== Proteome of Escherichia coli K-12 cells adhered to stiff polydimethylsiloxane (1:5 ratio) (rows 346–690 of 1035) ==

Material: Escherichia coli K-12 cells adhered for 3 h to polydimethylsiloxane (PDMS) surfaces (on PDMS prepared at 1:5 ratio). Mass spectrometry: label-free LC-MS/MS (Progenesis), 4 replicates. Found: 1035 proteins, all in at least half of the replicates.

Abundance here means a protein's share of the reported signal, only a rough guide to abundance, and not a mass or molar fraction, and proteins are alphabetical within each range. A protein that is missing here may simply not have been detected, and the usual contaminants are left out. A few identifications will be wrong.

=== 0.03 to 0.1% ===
Alanine--tRNA ligase (alaS); N-succinylglutamate 5-semialdehyde dehydrogenase (astD); Thioredoxin/glutathione peroxidase BtuE (btuE); Cytidine deaminase (cdd); Inner membrane lipoprotein DcrB (dcrB); Periplasmic pH-dependent serine endoprotease DegQ (degQ); Thymidine phosphorylase (deoA); Dimethyl sulfoxide reductase DmsA (dmsA); Chaperone protein DnaJ (dnaJ); Fatty acid oxidation complex subunit alpha (fadB); Fructose-1,6-bisphosphatase class 1 (fbp); UDP-glucose 4-epimerase (galE); Glycerol dehydrogenase (gldA); Glycine--tRNA ligase alpha subunit (glyQ); Glutathione reductase (gor); Glutaredoxin 2 (grxB); DNA gyrase subunit B (gyrB); Bifunctional protein HldE (hldE).
Translation initiation factor IF-2 (infB); Elongation factor 4 (lepA); Macrodomain Ori protein (maoP); Methionine aminopeptidase (map); 1,4-dihydroxy-2-naphthoyl-CoA synthase (menB); D-galactose/methyl-galactoside binding periplasmic protein MglB (mglB); 5'-methylthioadenosine/S-adenosylhomocysteine nucleosidase (mtnN); Oxygen-insensitive NAD(P)H nitroreductase (nfsB); Fe/S biogenesis protein NfuA (nfuA); NADH-quinone oxidoreductase subunit G (nuoG); Outer membrane protein W (ompW); Pyridoxine 5'-phosphate synthase (pdxJ); Peptidase T (pepT); Transcriptional regulatory protein PhoP (phoP); Pyruvate dehydrogenase [ubiquinone] (poxB); Adenylosuccinate lyase (purB); Glucose-1-phosphate thymidylyltransferase 1 (rfbA/rffH); dTDP-4-dehydrorhamnose reductase (rfbD).
6,7-dimethyl-8-ribityllumazine synthase (ribE); Ribose-5-phosphate isomerase A (rpiA); Large ribosomal subunit protein uL16 (rplP); Large ribosomal subunit protein bL27 (rpmA); Large ribosomal subunit protein bL28 (rpmB); Large ribosomal subunit protein bL31 (rpmE); RNA polymerase sigma factor RpoS (rpoS); L-threonine 3-dehydrogenase (tdh); Tol-Pal system protein TolB (tolB); Periplasmic trehalase (treA); Tryptophan biosynthesis protein TrpCF (trpC); Universal stress protein UP12 (uspG); Beta-1,6-galactofuranosyltransferase WbbI (wbbI); Uncharacterized lipoprotein YajG (yajG); 1-deoxyxylulose-5-phosphate synthase YajO (yajO); GTP cyclohydrolase 1 type 2 homolog (ybgI); Bifunctional polyhydroxybutyrate synthase / ABC transporter periplasmic binding protein (ydcS); Putative glucose-6-phosphate 1-epimerase (yeaD).
UPF0304 protein YfbU (yfbU); Endoribonuclease YicC (yicC); NADPH-dependent aldehyde reductase YqhD (yqhD).

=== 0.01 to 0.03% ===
Adenosine deaminase (add); Alkyl hydroperoxide reductase subunit F (ahpF); Aldehyde reductase Ahr (ahr); Class B acid phosphatase (aphA); Adenine phosphoribosyltransferase (apt); Arginine--tRNA ligase (argS); Phospho-2-dehydro-3-deoxyheptonate aldolase, Phe-sensitive (aroG); Shikimate kinase 1 (aroK); Putative ABC transporter arginine-binding protein 2 (artI); Outer membrane protein assembly factor BamE (bamE); Peroxiredoxin Bcp (bcp); Betaine aldehyde dehydrogenase (betB); 6-phospho-beta-glucosidase BglA (bglA); Outer membrane lipoprotein Blc (blc); Vitamin B12 transporter BtuB (btuB); Carbonic anhydrase 2 (can); Curved DNA-binding protein (cbpA); Quinone reductase (chrR); Cytidylate kinase (cmk); Transcriptional regulatory protein CpxR (cpxR); HTH-type transcriptional regulator CysB (cysB); Sulfite reductase [NADPH] flavoprotein alpha-component (cysJ); Sulfate adenylyltransferase subunit 1 (cysN); Thiosulfate-binding protein (cysP).
3'(2'),5'-bisphosphate nucleotidase CysQ (cysQ); Cysteine--tRNA ligase (cysS); D-amino acid dehydrogenase (dadA); Dual-action ribosomal maturation protein DarP (darP); D-alanine--D-alanine ligase A (ddlA); Peptide deformylase (def); GTPase Der (der); PEP-dependent dihydroxyacetone kinase, dihydroxyacetone-binding subunit DhaK (dhaK); Quinone-dependent D-lactate dehydrogenase (dld); Beta sliding clamp (dnaN); Outer membrane lipoprotein DolP (dolP); Deoxyuridine 5'-triphosphate nucleotidohydrolase (dut); Ecotin (eco); Glyoxalase ElbB (elbB); Probable GTP-binding protein EngB (engB); Long-chain-fatty-acid--CoA ligase (fadD); Formate dehydrogenase-O major subunit (fdoG); Formate dehydrogenase-O iron-sulfur subunit (fdoH); 2Fe-2S ferredoxin (fdx); Methionyl-tRNA formyltransferase (fmt); Bifunctional protein FolD (folD); Multiphosphoryl transfer protein (fruB); 1-phosphofructokinase (fruK); Fumarate hydratase class I, aerobic (fumA).
Galactokinase (galK); Aldose 1-epimerase (galM); Glycogen synthase (glgA); Glucose-1-phosphate adenylyltransferase (glgC); Glucokinase (glk); Glutamine-binding periplasmic protein (glnH); Lactoylglutathione lyase (gloA); Anaerobic glycerol-3-phosphate dehydrogenase subunit A (glpA); Anaerobic glycerol-3-phosphate dehydrogenase subunit B (glpB); Glutamate/aspartate import solute-binding protein (gltI); Phosphoheptose isomerase (gmhA); Guanylate kinase (gmk); L-glyceraldehyde 3-phosphate reductase (gpr); Xanthine-guanine phosphoribosyltransferase (gpt); Glutamate--cysteine ligase (gshA); Glutathione S-transferase GstB (gstB); GMP reductase (guaC); Purine nucleoside phosphoramidase (hinT); Hemolysin E, chromosomal (hlyE); Hypoxanthine phosphoribosyltransferase (hpt); Chaperone protein HscA (hscA); Type I restriction enzyme EcoKI methylase subunit (hsdM); ATP-dependent protease subunit HslV (hslV/rpiR); Integration host factor subunit beta (ihfB).
Branched-chain-amino-acid aminotransferase (ilvE); Translation initiation factor IF-1 (infA); Iron-sulfur cluster assembly scaffold protein IscU (iscU); HTH-type transcriptional regulator KdgR (kdgR); 3-deoxy-manno-octulosonate cytidylyltransferase (kdsB); D-lactate dehydrogenase (ldhA); Leucine--tRNA ligase (leuS); Outer-membrane lipoprotein LolB (lolB); Penicillin-binding protein activator LpoB (lpoB); Lipopolysaccharide export system ATP-binding protein LptB (lptB); LPS-assembly protein LptD (lptD); LPS-assembly lipoprotein LptM (lptM); Acyl-[acyl-carrier-protein]--UDP-N-acetylglucosamine O-acyltransferase (lpxA); Leucine-responsive regulatory protein (lrp); Autoinducer 2-binding protein LsrB (lsrB); 3-hydroxy-5-phosphonooxypentane-2,4-dione thiolase (lsrF); Low specificity L-threonine aldolase (ltaE); S-ribosylhomocysteine lyase (luxS); Maltose/maltodextrin import ATP-binding protein MalK (malK); Mannose-6-phosphate isomerase (manA); Alpha-galactosidase (melA); Intermembrane phospholipid transport system binding protein MlaC (mlaC); Intermembrane phospholipid transport system binding protein MlaD (mlaD); Molybdenum cofactor biosynthesis protein B (moaB).
Molybdopterin molybdenumtransferase (moeA); UDP-N-acetylmuramate--L-alanyl-gamma-D-glutamyl-meso-2,6-diaminoheptandioate ligase (mpl); Iron-sulfur cluster carrier protein (mrp); Peptide methionine sulfoxide reductase MsrA (msrA); Free methionine-R-sulfoxide reductase (msrC); Acidic protein MsyB (msyB); UDP-N-acetylglucosamine 1-carboxyvinyltransferase (murA); UDP-N-acetylmuramate--L-alanine ligase (murC); Ribonucleotide monophosphatase NagD (nagD); Respiratory nitrate reductase 1 beta chain (narH); Nitrate/nitrite response regulator protein NarL (narL); DNA-binding transcriptional regulator (NP_414775.1); NADH-quinone oxidoreductase subunit B (nuoB); NADH-quinone oxidoreductase subunit F (nuoF); NADH-quinone oxidoreductase subunit I (nuoI); Transcription antitermination protein NusB (nusB); GTPase ObgE/CgtA (obgE); Protease 7 (ompT); Oligopeptide transport ATP-binding protein OppF (oppF); 3-methyl-2-oxobutanoate hydroxymethyltransferase (panB); Pantothenate synthetase (panC); Erythronate-4-phosphate dehydrogenase (pdxB); Cytosol aminopeptidase (pepA); Peptidase E (pepE).
Xaa-Pro aminopeptidase (pepP); Spermidine/putrescine import ATP-binding protein PotA (potA); Spermidine/putrescine-binding periplasmic protein (potD); Pyrimidine/purine nucleoside phosphorylase (ppnP); Phosphoenolpyruvate synthase (ppsA); Tail-specific protease (prc); Peptide chain release factor RF3 (prfC); Gamma-glutamyl phosphate reductase (proA); 2-methylcitrate synthase (prpC); 2-methylcitrate dehydratase (prpD); Phosphatidylserine decarboxylase proenzyme (psd); Phage shock protein A (pspA); CDP-diacylglycerol--serine O-phosphatidyltransferase PssA (pssA); Phosphoribosylaminoimidazole-succinocarboxamide synthase (purC); Formyltetrahydrofolate deformylase (purU); Uridylate kinase (pyrH); Transcriptional regulatory protein RcsB (rcsB); dITP/XTP pyrophosphatase (rdgB); Recombination-associated protein RdgC (rdgC); dTDP-4-dehydrorhamnose 3,5-epimerase (rfbC); Riboflavin synthase (ribC); Pyrimidine-specific ribonucleoside hydrolase RihA (rihA); Ribosome maturation factor RimM (rimM); Ribosomal RNA large subunit methyltransferase I (rlmI).
Endolytic peptidoglycan transglycosylase RlpA (rlpA); Exoribonuclease 2 (rnb); Right origin-binding protein (rob); Ribulose-phosphate 3-epimerase (rpe); Large ribosomal subunit protein bL20 (rplT); Large ribosomal subunit protein uL23 (rplW); Large ribosomal subunit protein uL29 (rpmC); Large ribosomal subunit protein bL32 (rpmF); Large ribosomal subunit protein bL33 (rpmG); RNA polymerase sigma factor RpoD (rpoD); Small ribosomal subunit protein uS19 (rpsS); Small ribosomal subunit protein bS21 (rpsU); Regulator of ribonuclease activity A (rraA); Regulator of ribonuclease activity B (rraB); Ribosomal small subunit pseudouridine synthase A (rsuA); Protein translocase subunit SecA (secA); Protein-export membrane protein SecG (secG); Selenide, water dikinase (selD); Negative modulator of initiation of replication (seqA); D-3-phosphoglycerate dehydrogenase (serA); Phosphoserine aminotransferase (serC); Sorbitol-6-phosphate 2-dehydrogenase (srlD); 3-mercaptopyruvate sulfurtransferase (sseA); Soluble pyridine nucleotide transhydrogenase (sthA).
Protein tas (tas); tRNA sulfurtransferase (thiI); Threonine synthase (thrC); Metalloprotease TldD (tldD); Pole-localizer protein TmaR (tmaR); Trehalose-6-phosphate hydrolase (treC); tRNA (cytidine/uridine-2'-O-)-methyltransferase TrmJ (trmJ); Thioredoxin reductase (trxB); Oxidoreductase UcpA (ucpA); sn-glycerol-3-phosphate-binding periplasmic protein UgpB (ugpB); USG-1 protein (usg); Uronate isomerase (uxaC); Chain length determinant protein (wzzB); Exodeoxyribonuclease III (xthA); Aldehyde reductase YahK (yahK); Uncharacterized protein YahO (yahO); Sec translocon accessory complex subunit YajC (yajC); Uncharacterized protein YbeL (ybeL); Putative acyl-CoA thioester hydrolase YbhC (ybhC); Uncharacterized protein YbiB (ybiB); Probable L,D-transpeptidase YbiS (ybiS); Probable ATP-binding protein YbiT (ybiT); Probable hydrolase YcaC (ycaC); Ribosomal protein S12 methylthiotransferase accessory factor YcaO (ycaO).
Uncharacterized protein YccU (yccU); Chaperone protein YcdY (ycdY); 7-methyl-GTP pyrophosphatase (yceF); UPF0227 protein YcfP (ycfP); Uncharacterized protein YcgB (ycgB); Uncharacterized protein YciO (yciO); 2-oxoadipate dioxygenase/decarboxylase (ydcJ); Uncharacterized lipoprotein YdcL (ydcL); Oxidoreductase YdhF (ydhF); Putative NAD(P)H nitroreductase YdjA (ydjA); Uncharacterized protein YdjY (ydjY); Uncharacterized lipoprotein YeaY (yeaY); Uncharacterized lipoprotein YedD (yedD); Protein YeeZ (yeeZ); Dye-decolorizing peroxidase YfeX (yfeX); Uncharacterized lipoprotein YgdI (ygdI); UPF0149 protein YgfB (ygfB); Uncharacterized protein YggE (yggE); Disulfide-bond oxidoreductase YghU (yghU); Uncharacterized protein YgiM (ygiM); Uncharacterized N-acetyltransferase YhbS (yhbS); Uncharacterized oxidoreductase YhhX (yhhX); Uncharacterized protein YiaF (yiaF); Uncharacterized protein YibN (yibN).
Alpha-D-glucose 1-phosphate phosphatase YihX (yihX); UPF0337 protein YjbJ (yjbJ); Protein YjdM (yjdM); Zinc chaperone YjiA (yjiA); Uncharacterized protein YjjI (yjjI); Uncharacterized protein YncE (yncE); Probable L,D-transpeptidase YnhG (ynhG); Probable ketoamine kinase YniA (yniA); Thiosulfate sulfurtransferase YnjE (ynjE); Protein YrdA (yrdA); Cell division protein ZapB (zapB); Z-ring associated protein G (zapG).

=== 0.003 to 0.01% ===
Aconitate hydratase A (acnA); 3-dehydroquinate synthase (aroB); Asparagine synthetase B [glutamine-hydrolyzing] (asnB); 2',3'-cyclic-nucleotide 2'-phosphodiesterase/3'-nucleotidase (cpdB); Cell division coordinator CpoB (cpoB); NADPH-dependent curcumin reductase (curA); Phosphoadenosine 5'-phosphosulfate reductase (cysH); Sulfite reductase [NADPH] hemoprotein beta-component (cysI); 4-hydroxy-tetrahydrodipicolinate reductase (dapB); D-alanine--D-alanine ligase B (ddlB); Thiol:disulfide interchange protein DsbA (dsbA); 1-deoxy-D-xylulose-5-phosphate synthase (dxs).
Fumarate and nitrate reduction regulatory protein (fnr); S-(hydroxymethyl)glutathione dehydrogenase (frmA); Cell division protein FtsA (ftsA); ATP-dependent zinc metalloprotease FtsH (ftsH); Glyoxylate/hydroxypyruvate reductase B (ghrB); Hydroxyacylglutathione hydrolase GloC (gloC); Glutathione synthetase (gshB); Glutathione S-transferase GstA (gstA); Acid stress chaperone HdeB (hdeB); Modulator of FtsH protease HflC (hflC); RNA-binding protein Hfq (hfq); Isoaspartyl dipeptidase (iadA).
DNA ligase (ligA); LPS-assembly lipoprotein LptE (lptE); Methylglyoxal synthase (mgsA); MltA-interacting protein (mipA); Intermembrane phospholipid transport system lipoprotein MlaA (mlaA); Periplasmic murein peptide-binding protein MppA (mppA); Chromosome partition protein MukE (mukE); Type II NADH:quinone oxidoreductase (ndh); Murein hydrolase activator NlpD (nlpD); NADH-quinone oxidoreductase subunit E (nuoE); Pyridoxine 4-dehydrogenase (pdxI); Pyruvate formate-lyase 1-activating enzyme (pflA).
Protein PhoH (phoH); HTH-type transcriptional repressor PurR (purR); 30S ribosome-binding factor (rbfA); Outer membrane lipoprotein RcsF (rcsF); Ribosomal RNA large subunit methyltransferase K/L (rlmL); Ribosomal large subunit pseudouridine synthase B (rluB); Ribonuclease 3 (rnc); Ribosomal protein uL16 3-hydroxylase (roxA); Ribosomal RNA small subunit methyltransferase C (rsmC); N-methyl-L-tryptophan oxidase (solA); 2-oxoglutarate dehydrogenase E1 component (sucA); Sec-independent protein translocase protein TatA (tatA).
Bifunctional aspartokinase/homoserine dehydrogenase 1 (thrA); Ubiquinone/menaquinone biosynthesis C-methyltransferase UbiE (ubiE); Mannonate dehydratase (uxuA); Valine--tRNA ligase (valS); dTDP-4-amino-4,6-dideoxygalactose transaminase (wecE); Uncharacterized protein YcbX (ycbX); Uncharacterized protein YgaM (ygaM); Probable HTH-type transcriptional regulator YhaJ (yhaJ); RNA-binding protein YhbY (yhbY); Probable ATP-binding protein YheS (yheS); Sugar phosphatase YidA (yidA); Glutathionyl-hydroquinone reductase YqjG (yqjG).